Iron-overloaded mouse spleen: 8 Gy total-body irradiation compared with unirradiated

To model chronic transfusional iron overload, mice were infused with iron dextran (50 mg iron total) over two weeks. They were then exposed to 8 Gy of gamma radiation in two fractions. Spleens were harvested four days after irradiation and extracted for LC-MS, with unirradiated iron-loaded mice as the comparison.

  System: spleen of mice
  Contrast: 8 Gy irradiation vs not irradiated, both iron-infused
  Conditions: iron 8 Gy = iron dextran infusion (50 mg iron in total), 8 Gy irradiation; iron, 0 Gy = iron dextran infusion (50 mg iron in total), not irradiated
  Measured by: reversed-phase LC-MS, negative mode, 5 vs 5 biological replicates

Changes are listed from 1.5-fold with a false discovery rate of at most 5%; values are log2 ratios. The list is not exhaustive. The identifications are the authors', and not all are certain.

Of 85 compounds compared, 10 were higher and 9 lower in “iron 8 Gy” than in “iron, 0 Gy”.

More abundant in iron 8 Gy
Maltose or Sucrose: +2.3, 5/5 agree; Guanosine: +1.6, 5/5 agree; Glucose: +1.4, 5/5 agree; UDP-glucose: +1.2, 5/5 agree; Glycerophosphoethanolamine: +1.2, 5/5 agree; N-Acetylcitrulline: +1.0, 5/5 agree; 2-Aminomuconic acid: +1.0, 5/5 agree; UMP: +0.9, 5/5 agree; Glucuronic acid: +0.7, 5/5 agree; N-Glycolylneuraminic acid: +0.7, 5/5 agree.

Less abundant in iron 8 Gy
ATP: -2.7, 5/5 agree; GDP: -2.3, 5/5 agree; ADP: -2.0, 5/5 agree; Quinolinic acid: -2.0, 5/5 agree; 3-Sulfocatechol: -1.6, 5/5 agree; Thymidine: -1.4, 5/5 agree; Pyrophosphate: -1.1, 5/5 agree; Xanthine: -0.7, 5/5 agree; Phosphate: -0.7, 5/5 agree.

Sugars and sugar nucleotides are higher, including maltose or sucrose, glucose and UDP-glucose, as are guanosine and UMP. ATP, GDP and ADP are reduced several-fold. Cellular composition of the spleen changes after irradiation, so these are tissue-level differences.